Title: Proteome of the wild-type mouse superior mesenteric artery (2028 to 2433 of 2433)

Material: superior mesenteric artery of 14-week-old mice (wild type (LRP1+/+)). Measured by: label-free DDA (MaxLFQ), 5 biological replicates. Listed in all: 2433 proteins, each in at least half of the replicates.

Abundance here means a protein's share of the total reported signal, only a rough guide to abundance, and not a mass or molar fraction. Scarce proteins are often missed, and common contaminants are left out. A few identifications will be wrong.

2028. Fasn [P19096] [27 ppm]
2029. Bag2 [Q91YN9] [27 ppm]
2030. Ppp2r5d [Q7TNL5] [27 ppm, detected in 4 of 5]
2031. Fdps [Q920E5] [27 ppm]
2032. Ppp5c [Q60676] [26 ppm]
2033. Arrb1 [Q8BWG8] [26 ppm, detected in 4 of 5]
2034. Hint1 [P70349] [26 ppm, detected in 3 of 5]
2035. Cirbp [P60824] [26 ppm, detected in 3 of 5]
2036. Khsrp [Q3U0V1] [26 ppm]
2037. Nop58 [Q6DFW4] [26 ppm]
2038. Kalrn [A2CG49] [26 ppm]
2039. Ubr4 [A2AN08] [26 ppm]
2040. Rab34 [Q64008] [26 ppm]
2041. Axl [Q00993] [26 ppm]
2042. Tmppe [D3Z286] [26 ppm]
2043. Cryl1 [Q99KP3] [26 ppm, detected in 4 of 5]
2044. Chd4 [Q6PDQ2] [26 ppm]
2045. Slc12a4 [Q9JIS8] [26 ppm]
2046. Mmp2 [P33434] [26 ppm, detected in 4 of 5]
2047. Usp7 [Q6A4J8] [26 ppm, detected in 4 of 5]
2048. Tmem165 [P52875] [26 ppm]
2049. Btf3l4 [Q9CQH7] [26 ppm, detected in 4 of 5]
2050. Hmgb2 [P30681] [26 ppm, detected in 3 of 5]
2051. Cend1 [Q9JKC6] [26 ppm]
2052. Ufsp2 [Q99K23] [26 ppm]
2053. Mob1b [Q8BPB0] [26 ppm, detected in 4 of 5]
2054. Amy2a5 [P00688] [26 ppm]
2055. Fnbp1 [Q80TY0] [26 ppm]
2056. Agfg1 [Q8K2K6] [26 ppm, detected in 4 of 5]
2057. Clta [O08585] [26 ppm]
2058. Cops4 [O88544] [26 ppm]
2059. Nup205 [A0A0J9YUD5] [25 ppm]
2060. Ap1g1 [P22892] [25 ppm]
2061. Fas [P25446] [25 ppm, detected in 4 of 5]
2062. Atp11c [Q9QZW0] [25 ppm]
2063. Gfra2 [O08842] [25 ppm, detected in 4 of 5]
2064. Stoml2 [Q99JB2] [25 ppm]
2065. Stau1 [Q9Z108] [25 ppm, detected in 4 of 5]
2066. Ang [P21570] [25 ppm]
2067. Wdr82 [Q8BFQ4] [25 ppm]
2068. Exoc4 [O35382] [25 ppm]
2069. Farp1 [F8VPU2] [25 ppm]
2070. Ddah2 [Q99LD8] [25 ppm]
2071. Ttr [P07309] [25 ppm]
2072. Acad12 [D3Z7X0] [25 ppm]
2073. Asap2 [Q7SIG6] [25 ppm]
2074. Acot7 [Q91V12] [25 ppm]
2075. Ufl1 [Q8CCJ3] [25 ppm]
2076. Lyrm4 [Q8K215] [25 ppm, detected in 4 of 5]
2077. Cox5a [P12787] [25 ppm, detected in 3 of 5]
2078. Smoc2 [Q8CD91] [25 ppm]
2079. Mybbp1a [Q7TPV4] [25 ppm]
2080. Ssrp1 [Q08943] [25 ppm, detected in 4 of 5]
2081. Trappc8 [A0A286YCX6] [25 ppm, detected in 4 of 5]
2082. Usp15 [Q8R5H1] [25 ppm]
2083. Czib [Q8BHG2] [25 ppm, detected in 4 of 5]
2084. Osbpl3 [Q9DBS9] [25 ppm]
2085. Atp6v1c1 [Q9Z1G3] [24 ppm]
2086. Clptm1 [Q8VBZ3] [24 ppm]
2087. Tbc1d1 [Q60949] [24 ppm]
2088. Copz2 [Q9JHH9] [24 ppm]
2089. Slc33a1 [Q99J27] [24 ppm, detected in 3 of 5]
2090. Tsg101 [Q61187] [24 ppm]
2091. Api5 [O35841] [24 ppm, detected in 4 of 5]
2092. Pygl [Q9ET01] [24 ppm]
2093. Ube2v1 [Q9CZY3] [24 ppm, detected in 3 of 5]
2094. Tex264 [E9Q137] [24 ppm, detected in 4 of 5]
2095. Mat2b [Q99LB6] [24 ppm]
2096. Bax [Q07813] [24 ppm]
2097. Synj2bp [Q9D6K5] [24 ppm]
2098. Ap3d1 [O54774] [24 ppm]
2099. Pofut2 [Q8VHI3] [24 ppm]
2100. Dnajc8 [Q6NZB0] [24 ppm, detected in 4 of 5]
2101. Nefl [P08551] [24 ppm]
2102. Agps [Q8C0I1] [24 ppm, detected in 4 of 5]
2103. Aup1 [P70295] [24 ppm]
2104. Myef2 [Q8C854] [24 ppm]
2105. Wbp2 [P97765] [24 ppm, detected in 3 of 5]
2106. Cfb [P04186] [24 ppm]
2107. Pam [P97467] [24 ppm]
2108. Adam9 [Q61072] [24 ppm, detected in 3 of 5]
2109. Lancl3 [Q8CD19] [24 ppm]
2110. Cdv3 [Q4VAA2] [24 ppm]
2111. Map2k4 [P47809] [24 ppm, detected in 4 of 5]
2112. Nop56 [Q9D6Z1] [24 ppm]
2113. P2rx7 [Q9Z1M0] [24 ppm, detected in 3 of 5]
2114. Rap2c [Q8BU31] [24 ppm, detected in 3 of 5]
2115. Actr10 [Q9QZB7] [24 ppm]
2116. Hdgfl2 [Q3UMU9] [24 ppm]
2117. Nup93 [Q8BJ71] [24 ppm]
2118. Pabpc4 [Q6PHQ9] [24 ppm]
2119. Gstz1 [Q9WVL0] [24 ppm]
2120. Gnpda2 [Q9CRC9] [24 ppm, detected in 4 of 5]
2121. Ybx3 [Q9JKB3] [24 ppm, detected in 4 of 5]
2122. Htra2 [Q9JIY5] [24 ppm]
2123. Nae1 [Q8VBW6] [24 ppm]
2124. Sh3glb1 [Q9JK48] [23 ppm]
2125. Srp72 [F8VQC1] [23 ppm, detected in 4 of 5]
2126. Rab23 [P35288] [23 ppm]
2127. Stub1 [Q9WUD1] [23 ppm]
2128. Dctn2 [Q99KJ8] [23 ppm]
2129. Eif2a [Q8BJW6] [23 ppm]
2130. Ank2 [Q8C8R3] [23 ppm, detected in 4 of 5]
2131. Memo1 [Q91VH6] [23 ppm, detected in 4 of 5]
2132. Lyve1 [Q8BHC0] [23 ppm]
2133. Dkc1 [Q9ESX5] [23 ppm, detected in 4 of 5]
2134. Tbcd [Q8BYA0] [23 ppm]
2135. Fryl [F8VQ05] [23 ppm]
2136. Tomm34 [Q9CYG7] [23 ppm, detected in 4 of 5]
2137. Hgs [Q99LI8] [23 ppm]
2138. Dctn6 [Q9WUB4] [23 ppm]
2139. Ergic2 [Q9CR89] [23 ppm]
2140. Ccny [Q8BGU5] [23 ppm]
2141. Syne2 [Q6ZWQ0] [23 ppm, detected in 4 of 5]
2142. Ctps1 [P70698] [23 ppm]
2143. Csk [P41241] [23 ppm, detected in 4 of 5]
2144. Ppfibp1 [Q8C8U0] [23 ppm]
2145. Hnrnpdl [Q9Z130] [23 ppm, detected in 4 of 5]
2146. Acp6 [Q8BP40] [23 ppm]
2147. Lyz2 [P08905] [23 ppm, detected in 3 of 5]
2148. Plod1 [Q9R0E2] [23 ppm, detected in 4 of 5]
2149. Prpf6 [Q91YR7] [23 ppm, detected in 4 of 5]
2150. Bag5 [Q8CI32] [23 ppm, detected in 4 of 5]
2151. Eloc [P83940] [23 ppm]
2152. Poglut1 [Q8BYB9] [22 ppm, detected in 4 of 5]
2153. Ankfy1 [Q810B6] [22 ppm]
2154. Lsm6 [P62313] [22 ppm, detected in 3 of 5]
2155. Aprt [P08030] [22 ppm, detected in 4 of 5]
2156. Gpx7 [Q99LJ6] [22 ppm, detected in 4 of 5]
2157. Smarca5 [Q91ZW3] [22 ppm]
2158. Ptdss1 [Q99LH2] [22 ppm, detected in 4 of 5]
2159. Prrc1 [Q3UPH1] [22 ppm]
2160. Tor3a [Q9ER38] [22 ppm]
2161. Alg2 [Q9DBE8] [22 ppm, detected in 4 of 5]
2162. Adcy7 [P51829] [22 ppm]
2163. Pc [Q05920] [22 ppm]
2164. Dhrs4 [Q99LB2] [22 ppm, detected in 4 of 5]
2165. Bckdha [P50136] [22 ppm]
2166. Sirt2 [Q8VDQ8] [22 ppm]
2167. Hnrnpll [Q921F4] [22 ppm]
2168. Ppp2r5c [Q60996] [22 ppm, detected in 4 of 5]
2169. Tax1bp3 [Q9DBG9] [22 ppm, detected in 4 of 5]
2170. Exoc5 [Q3TPX4] [22 ppm]
2171. Ckap5 [A2AGT5] [22 ppm, detected in 4 of 5]
2172. Hmgn3 [Q9DCB1] [22 ppm, detected in 3 of 5]
2173. Cmas [Q99KK2] [22 ppm, detected in 4 of 5]
2174. Abracl [Q4KML4] [22 ppm, detected in 3 of 5]
2175. Edc4 [Q3UJB9] [22 ppm, detected in 4 of 5]
2176. Fndc1 [A0A6I8MWX0] [22 ppm]
2177. Supt16h [Q920B9] [22 ppm, detected in 4 of 5]
2178. Thbs3 [Q05895] [21 ppm, detected in 4 of 5]
2179. Cops7a [Q9CZ04] [21 ppm]
2180. Phpt1 [Q9DAK9] [21 ppm, detected in 4 of 5]
2181. Alad [P10518] [21 ppm, detected in 4 of 5]
2182. Rnps1 [Q99M28] [21 ppm, detected in 4 of 5]
2183. Ptgr1 [Q91YR9] [21 ppm, detected in 4 of 5]
2184. Galnt16 [Q9JJ61] [21 ppm, detected in 4 of 5]
2185. Dsp [E9Q557] [21 ppm, detected in 3 of 5]
2186. Map1s [Q8C052] [21 ppm, detected in 4 of 5]
2187. Tmem230 [Q8CIB6] [21 ppm, detected in 3 of 5]
2188. Akt1 [P31750] [21 ppm]
2189. Hspa4l [P48722] [21 ppm]
2190. Rpl37a [P61514] [21 ppm]
2191. Ca2 [P00920] [21 ppm, detected in 3 of 5]
2192. Ubtf [P25976] [21 ppm]
2193. Rae1 [Q8C570] [21 ppm]
2194. Puf60 [Q3UEB3] [21 ppm, detected in 4 of 5]
2195. Pdcd5 [P56812] [21 ppm, detected in 4 of 5]
2196. Srd5a3 [Q9WUP4] [21 ppm, detected in 3 of 5]
2197. Ogt [Q8CGY8] [21 ppm]
2198. Smarca2 [Q6DIC0] [21 ppm]
2199. Ehd3 [Q9QXY6] [21 ppm, detected in 4 of 5]
2200. Rab3gap2 [Q8BMG7] [21 ppm]
2201. Snx7 [Q9CY18] [21 ppm, detected in 3 of 5]
2202. Saraf [Q8R3Q0] [21 ppm, detected in 4 of 5]
2203. Dync1li2 [Q6PDL0] [21 ppm]
2204. Gde1 [Q9JL56] [21 ppm, detected in 3 of 5]
2205. Usp9x [P70398] [21 ppm]
2206. Get1 [Q8K0D7] [20 ppm, detected in 3 of 5]
2207. Pnn [O35691] [20 ppm]
2208. Ces1c [P23953] [20 ppm, detected in 4 of 5]
2209. Tcof1 [O08784] [20 ppm]
2210. Exoc1 [Q8R3S6] [20 ppm]
2211. Sptb [P15508] [20 ppm, detected in 3 of 5]
2212. Ptprz1 [B9EKR1] [20 ppm, detected in 4 of 5]
2213. Clip1 [Q922J3] [20 ppm]
2214. Cul3 [Q9JLV5] [20 ppm]
2215. Clint1 [Q99KN9] [20 ppm, detected in 3 of 5]
2216. Atp6v1h [Q8BVE3] [20 ppm, detected in 4 of 5]
2217. Anapc1 [P53995] [20 ppm, detected in 3 of 5]
2218. Slc20a2 [Q80UP8] [20 ppm, detected in 4 of 5]
2219. Fam98b [Q80VD1] [20 ppm, detected in 3 of 5]
2220. Carm1 [Q9WVG6] [20 ppm]
2221. Timp2 [P25785] [20 ppm]
2222. Ogfod3 [Q9D136] [20 ppm]
2223. Lpgat1 [Q91YX5] [20 ppm]
2224. Icmt [Q9EQK7] [20 ppm, detected in 3 of 5]
2225. Ighm [P01872] [20 ppm, detected in 3 of 5]
2226. Fmnl3 [Q6ZPF4] [20 ppm]
2227. Cdh5 [P55284] [20 ppm]
2228. Thyn1 [Q91YJ3] [20 ppm]
2229. D17h6s53e [Q9Z1R4] [20 ppm, detected in 4 of 5]
2230. Loxl3 [Q9Z175] [20 ppm]
2231. Snx4 [Q91YJ2] [20 ppm]
2232. Hnrnpul1 [Q8VDM6] [20 ppm, detected in 4 of 5]
2233. Denr [Q9CQJ6] [19 ppm, detected in 3 of 5]
2234. Smpd4 [Q6ZPR5] [19 ppm]
2235. Maip1 [Q8BHE8] [19 ppm]
2236. Cdc42bpa [Q3UU96] [19 ppm, detected in 4 of 5]
2237. Gart [Q64737] [19 ppm]
2238. Spryd7 [Q3TFQ1] [19 ppm, detected in 4 of 5]
2239. Srp14 [P16254] [19 ppm]
2240. Exoc2 [Q9D4H1] [19 ppm]
2241. Sec24b [Q80ZX0] [19 ppm, detected in 4 of 5]
2242. Ap3m1 [Q9JKC8] [19 ppm, detected in 4 of 5]
2243. Agpat1 [O35083] [19 ppm, detected in 3 of 5]
2244. Pmm2 [Q9Z2M7] [19 ppm, detected in 4 of 5]
2245. Dpp7 [Q9ET22] [19 ppm]
2246. Cad [B2RQC6] [19 ppm]
2247. Abcb7 [Q61102] [19 ppm, detected in 3 of 5]
2248. S100a13 [P97352] [19 ppm, detected in 3 of 5]
2249. Nup85 [Q8R480] [19 ppm, detected in 4 of 5]
2250. Rap1gds1 [E9Q912] [19 ppm, detected in 4 of 5]
2251. Eif4g2 [Q62448] [19 ppm]
2252. Cenpv [Q9CXS4] [19 ppm]
2253. Mia3 [Q8BI84] [19 ppm, detected in 4 of 5]
2254. Skp1 [Q9WTX5] [19 ppm]
2255. Nrbp1 [Q99J45] [19 ppm]
2256. Hook3 [Q8BUK6] [19 ppm, detected in 4 of 5]
2257. Fth1 [P09528] [19 ppm, detected in 4 of 5]
2258. Csnk2a2 [O54833] [19 ppm]
2259. Ube2j1 [Q9JJZ4] [18 ppm]
2260. Filip1 [Q9CS72] [18 ppm]
2261. Chmp1b1 [Q99LU0] [18 ppm, detected in 4 of 5]
2262. Pi4k2a [Q2TBE6] [18 ppm, detected in 4 of 5]
2263. Calhm5 [Q8R100] [18 ppm]
2264. Lox [P28301] [18 ppm, detected in 3 of 5]
2265. Sec24c [G3X972] [18 ppm, detected in 4 of 5]
2266. Iigp1 [Q9QZ85] [18 ppm, detected in 4 of 5]
2267. Abr [Q5SSL4] [18 ppm, detected in 4 of 5]
2268. Fndc3b [Q6NWW9] [18 ppm, detected in 4 of 5]
2269. Tmlhe [Q91ZE0] [18 ppm, detected in 4 of 5]
2270. Sri [Q6P069] [18 ppm]
2271. Hsdl2 [Q2TPA8] [18 ppm]
2272. Dab2 [P98078] [18 ppm, detected in 3 of 5]
2273. Bub3 [Q9WVA3] [18 ppm, detected in 4 of 5]
2274. Brox [Q8K2Q7] [18 ppm, detected in 3 of 5]
2275. Isoc1 [Q91V64] [18 ppm, detected in 4 of 5]
2276. Use1 [Q9CQ56] [18 ppm, detected in 3 of 5]
2277. Vit [Q8VHI5] [17 ppm]
2278. Zbtb20 [Q8K0L9] [17 ppm, detected in 4 of 5]
2279. Vps45 [P97390] [17 ppm]
2280. Eng [Q63961] [17 ppm, detected in 4 of 5]
2281. Phgdh [Q61753] [17 ppm, detected in 4 of 5]
2282. Hrg [Q9ESB3] [17 ppm, detected in 3 of 5]
2283. Tmem259 [Q8CIV2] [17 ppm]
2284. Nbas [E9Q411] [17 ppm, detected in 4 of 5]
2285. Nqo2 [Q9JI75] [17 ppm, detected in 3 of 5]
2286. Nagk [Q9QZ08] [17 ppm, detected in 3 of 5]
2287. Ctnnal1 [O88327] [17 ppm, detected in 4 of 5]
2288. Sgpl1 [Q8R0X7] [17 ppm, detected in 3 of 5]
2289. Fntb [Q8K2I1] [17 ppm, detected in 3 of 5]
2290. Huwe1 [Q7TMY8] [17 ppm]
2291. Nfia [Q02780] [17 ppm, detected in 3 of 5]
2292. Dnajb5 [O89114] [17 ppm, detected in 4 of 5]
2293. Dnaja3 [Q99M87] [16 ppm]
2294. Rad21 [Q61550] [16 ppm]
2295. RTRAF [Q9CQE8] [16 ppm, detected in 3 of 5]
2296. Mtrex [Q9CZU3] [16 ppm, detected in 4 of 5]
2297. Coq3 [Q8BMS4] [16 ppm]
2298. Msrb3 [Q8BU85] [16 ppm, detected in 3 of 5]
2299. Pml [Q60953] [16 ppm, detected in 4 of 5]
2300. Pdxdc1 [Q99K01] [16 ppm, detected in 3 of 5]
2301. Clasp1 [Q80TV8] [16 ppm, detected in 4 of 5]
2302. Chmp1a [Q921W0] [16 ppm, detected in 3 of 5]
2303. Hint2 [Q9D0S9] [16 ppm]
2304. Txnrd2 [Q9JLT4] [16 ppm, detected in 3 of 5]
2305. Clic5 [Q8BXK9] [16 ppm, detected in 4 of 5]
2306. Dlgap4 [B1AZP2] [16 ppm, detected in 3 of 5]
2307. Rangap1 [P46061] [16 ppm, detected in 4 of 5]
2308. Nt5c2 [Q3V1L4] [16 ppm]
2309. Safb [D3YXK2] [16 ppm]
2310. Rbm25 [B2RY56] [16 ppm, detected in 4 of 5]
2311. H1-1 [P43275] [16 ppm, detected in 3 of 5]
2312. Oplah [Q8K010] [16 ppm, detected in 4 of 5]
2313. Uqcrh [P99028] [16 ppm, detected in 3 of 5]
2314. Plin1 [Q8CGN5] [16 ppm, detected in 3 of 5]
2315. Atf1 [P81269] [16 ppm, detected in 3 of 5]
2316. Lrrfip2 [Q91WK0] [16 ppm, detected in 3 of 5]
2317. Elob [P62869] [16 ppm, detected in 3 of 5]
2318. Cul4a [Q3TCH7] [16 ppm, detected in 4 of 5]
2319. Stx1b [P61264] [16 ppm, detected in 3 of 5]
2320. Ppm1b [P36993] [16 ppm, detected in 3 of 5]
2321. Camk1 [Q91YS8] [16 ppm, detected in 3 of 5]
2322. Atg7 [Q9D906] [15 ppm]
2323. Tmem87a [Q8BXN9] [15 ppm, detected in 3 of 5]
2324. Micu1 [Q8VCX5] [15 ppm]
2325. Pla2g15 [Q8VEB4] [15 ppm, detected in 4 of 5]
2326. Bnip2 [O54940] [15 ppm]
2327. Vamp7 [P70280] [15 ppm, detected in 3 of 5]
2328. Cnpy3 [Q9DAU1] [15 ppm, detected in 3 of 5]
2329. Tnpo3 [Q6P2B1] [15 ppm, detected in 4 of 5]
2330. Stx1a [O35526] [15 ppm, detected in 3 of 5]
2331. Syt1 [P46096] [15 ppm, detected in 3 of 5]
2332. Igtp [Q9DCE9] [15 ppm, detected in 3 of 5]
2333. Gns [Q8BFR4] [14 ppm, detected in 3 of 5]
2334. Tmem126a [Q9D8Y1] [14 ppm, detected in 3 of 5]
2335. Pfas [Q5SUR0] [14 ppm, detected in 4 of 5]
2336. Cyrib [Q921M7] [14 ppm, detected in 4 of 5]
2337. Gosr2 [O35166] [14 ppm, detected in 3 of 5]
2338. Tcirg1 [Q9JHF5] [14 ppm, detected in 3 of 5]
2339. Mbnl2 [Q8C181] [14 ppm, detected in 3 of 5]
2340. Spryd4 [Q91WK1] [14 ppm, detected in 3 of 5]
2341. Sarnp [Q9D1J3] [14 ppm, detected in 3 of 5]
2342. Sdf2 [Q9DCT5] [14 ppm, detected in 3 of 5]
2343. B2m [P01887] [14 ppm, detected in 3 of 5]
2344. Tcea1 [P10711] [14 ppm, detected in 4 of 5]
2345. Setd7 [Q8VHL1] [14 ppm, detected in 3 of 5]
2346. Fnta [Q61239] [14 ppm, detected in 3 of 5]
2347. Dip2c [E9PWR4] [14 ppm, detected in 3 of 5]
2348. Fkbp8 [O35465] [14 ppm, detected in 3 of 5]
2349. Sco1 [Q5SUC9] [14 ppm, detected in 3 of 5]
2350. Rragc [Q99K70] [14 ppm, detected in 3 of 5]
2351. Hrc [G5E8J6] [14 ppm]
2352. Jam2 [Q9JI59] [14 ppm, detected in 4 of 5]
2353. Ppox [P51175] [13 ppm, detected in 3 of 5]
2354. Xpo7 [Q9EPK7] [13 ppm, detected in 3 of 5]
2355. Dock1 [Q8BUR4] [13 ppm, detected in 3 of 5]
2356. Coq8a [Q60936] [13 ppm, detected in 3 of 5]
2357. Tmod2 [Q9JKK7] [13 ppm]
2358. Tubg1 [P83887] [13 ppm, detected in 3 of 5]
2359. Adss1 [P28650] [13 ppm, detected in 3 of 5]
2360. Atxn10 [P28658] [13 ppm, detected in 4 of 5]
2361. Ggcx [Q9QYC7] [13 ppm, detected in 3 of 5]
2362. Pxdn [Q3UQ28] [13 ppm, detected in 3 of 5]
2363. Vps36 [Q91XD6] [13 ppm, detected in 3 of 5]
2364. Srrm1 [Q52KI8] [13 ppm, detected in 3 of 5]
2365. Fam98a [Q3TJZ6] [13 ppm, detected in 3 of 5]
2366. Opcml [G5E8G3] [13 ppm, detected in 3 of 5]
2367. Nit1 [Q8VDK1] [13 ppm, detected in 3 of 5]
2368. Stab1 [Q8R4Y4] [13 ppm, detected in 3 of 5]
2369. Pds5a [Q6A026] [13 ppm, detected in 3 of 5]
2370. Mecr [Q9DCS3] [13 ppm, detected in 3 of 5]
2371. Kif13b [A0A286YCV9] [13 ppm, detected in 4 of 5]
2372. Srpra [Q9DBG7] [13 ppm, detected in 3 of 5]
2373. Rftn2 [Q8CHX7] [13 ppm, detected in 3 of 5]
2374. Nudt4 [Q8R2U6] [13 ppm, detected in 3 of 5]
2375. Mpv17 [P19258] [13 ppm, detected in 3 of 5]
2376. Triobp [Q99KW3] [13 ppm, detected in 3 of 5]
2377. Nfs1 [Q9Z1J3] [12 ppm, detected in 3 of 5]
2378. Pde5a [Q8CG03] [12 ppm, detected in 3 of 5]
2379. Ubr1 [O70481] [12 ppm, detected in 3 of 5]
2380. Mri1 [Q9CQT1] [12 ppm, detected in 4 of 5]
2381. Cdk5 [P49615] [12 ppm, detected in 3 of 5]
2382. Gss [P51855] [12 ppm, detected in 3 of 5]
2383. Afap1 [Q80YS6] [12 ppm, detected in 3 of 5]
2384. Vps35l [Q8BWQ6] [12 ppm, detected in 3 of 5]
2385. Strip1 [Q8C079] [12 ppm, detected in 3 of 5]
2386. Ugdh [O70475] [11 ppm, detected in 3 of 5]
2387. C1s1 [Q8CG14] [11 ppm, detected in 3 of 5]
2388. Znf207 [Q9JMD0] [11 ppm, detected in 3 of 5]
2389. RtcA [Q9D7H3] [11 ppm, detected in 3 of 5]
2390. Slc7a5 [Q9Z127] [11 ppm, detected in 3 of 5]
2391. Cyp4b1 [Q64462] [11 ppm, detected in 3 of 5]
2392. Cdc5l [Q6A068] [11 ppm, detected in 3 of 5]
2393. Mob4 [Q6PEB6] [11 ppm, detected in 3 of 5]
2394. Osbpl8 [B9EJ86] [11 ppm, detected in 3 of 5]
2395. Cetn2 [Q9R1K9] [11 ppm, detected in 3 of 5]
2396. Naa50 [Q6PGB6] [11 ppm, detected in 3 of 5]
2397. Kyat3 [Q71RI9] [11 ppm, detected in 3 of 5]
2398. Akt3 [Q9WUA6] [11 ppm, detected in 3 of 5]
2399. Nup160 [Q9Z0W3] [11 ppm, detected in 3 of 5]
2400. Arhgef1 [Q61210] [11 ppm, detected in 3 of 5]
2401. Ccdc22 [Q9JIG7] [10 ppm, detected in 3 of 5]
2402. Masp2 [Q91WP0] [10 ppm, detected in 3 of 5]
2403. Cyp2j9 [Q924D1] [10 ppm, detected in 3 of 5]
2404. Cdc23 [Q8BGZ4] [10 ppm, detected in 3 of 5]
2405. Anapc4 [Q91W96] [9.9 ppm, detected in 3 of 5]
2406. Diaph2 [O70566] [9.8 ppm, detected in 3 of 5]
2407. Specc1l [Q2KN98] [9.7 ppm]
2408. Ddx21 [Q9JIK5] [9.5 ppm, detected in 4 of 5]
2409. Ago1 [Q8CJG1] [9.4 ppm, detected in 3 of 5]
2410. Pank4 [Q80YV4] [9.4 ppm, detected in 3 of 5]
2411. Ctnna3 [Q65CL1] [9.4 ppm, detected in 3 of 5]
2412. Luc7l3 [Q5SUF2] [9.3 ppm]
2413. Trnt1 [Q8K1J6] [9.2 ppm, detected in 3 of 5]
2414. Hectd1 [Q69ZR2] [9.1 ppm, detected in 3 of 5]
2415. Gbf1 [Q6DFZ1] [9.1 ppm, detected in 3 of 5]
2416. Angptl2 [Q9R045] [9.1 ppm, detected in 3 of 5]
2417. Ublcp1 [Q8BGR9] [9 ppm, detected in 3 of 5]
2418. Ppp6c [Q9CQR6] [8.9 ppm, detected in 3 of 5]
2419. Fmr1 [P35922] [8.8 ppm, detected in 3 of 5]
2420. Pacsin3 [Q99JB8] [8.7 ppm, detected in 3 of 5]
2421. Ptpn9 [O35239] [8.5 ppm, detected in 3 of 5]
2422. Gusb [P12265] [8.5 ppm, detected in 4 of 5]
2423. Vta1 [Q9CR26] [8.5 ppm, detected in 3 of 5]
2424. Gaa [P70699] [8.5 ppm, detected in 3 of 5]
2425. Plat [P11214] [8.3 ppm, detected in 3 of 5]
2426. Npr2 [Q6VVW5] [8.2 ppm, detected in 3 of 5]
2427. Kidins220 [E9Q9B7] [8.2 ppm, detected in 3 of 5]
2428. Tmem168 [Q91VX9] [8.1 ppm, detected in 3 of 5]
2429. Ccdc141 [E9Q8Q6] [7.4 ppm, detected in 3 of 5]
2430. Basp1 [Q91XV3] [7.2 ppm, detected in 3 of 5]
2431. Cd93 [O89103] [6.9 ppm, detected in 3 of 5]
2432. Plcg1 [Q62077] [6.6 ppm, detected in 3 of 5]
2433. FAM120A [Q6A0A9] [4.3 ppm, detected in 3 of 5]